## aminoacyl-tRNA hydrolase (PTRH2), Macaca fascicularis

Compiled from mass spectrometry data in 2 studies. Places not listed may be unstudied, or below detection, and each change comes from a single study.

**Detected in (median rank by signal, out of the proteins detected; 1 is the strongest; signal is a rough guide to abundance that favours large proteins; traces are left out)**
• cerebral cortex [rank 1900 of 5300 (1 study)]
• spinal cord [rank 2500 of 5200 (1 study)]
• liver [rank 2600 of 4300 (1 study)]